## tmod2 – Tropomodulin-2 in Danio rerio

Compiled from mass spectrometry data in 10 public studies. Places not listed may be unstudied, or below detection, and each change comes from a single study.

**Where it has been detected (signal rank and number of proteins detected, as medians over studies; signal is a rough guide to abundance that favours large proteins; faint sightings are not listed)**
- PAC2 cells	rank 360 of 6400 (1 study)
- atrium	rank 670 of 5300 (1 study)
- eye	rank 660 of 2700 (1 study)
- ventricle	rank 910 of 5000 (1 study)
- larva	rank 1200 of 6000 (1 study)
- larval trunk	rank 1300 of 5700 (1 study)
- endothelial cells	rank 930 of 2000 (1 study)
- heart	rank 770 of 1200 (1 study)
- sperm	rank 2000 of 4700 (1 study)
- liver	rank 2100 of 5200 (1 study)

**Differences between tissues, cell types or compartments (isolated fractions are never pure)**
- lens nucleus vs lens cortex, in lens of adult wild-type AB zebrafish: 2.4x higher (n=3)